# Alkaline phosphatase (Alp6) in Drosophila melanogaster [Q7K3X8]

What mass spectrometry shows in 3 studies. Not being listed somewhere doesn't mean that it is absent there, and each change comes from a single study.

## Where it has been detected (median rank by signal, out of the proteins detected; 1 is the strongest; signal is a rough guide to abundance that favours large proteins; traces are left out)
larva [#1700 of 5100 (2 studies, 550 to 2800)]
prepupa [#3000 of 6900 (1 study)]

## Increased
whole third instar Drosophila melanogaster larvae | heterozygous atg2 mutation vs mtDNA mutator alone | 1.8x (n=4)
whole third instar Drosophila melanogaster larvae | heterozygous dilp1 mutation vs mtDNA mutator alone | 2.6x (n=4)

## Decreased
dissected guts of adult male Drosophila melanogaster | P. entomophila infection (6 h) vs uninfected | 3.5x (n=5)
dissected guts of adult male Drosophila melanogaster | P. entomophila infection (16 h) vs uninfected | 7.5x (n=5)
dissected guts of adult female Drosophila melanogaster | P. entomophila infection (16 h) vs uninfected | 9.1x (n=5)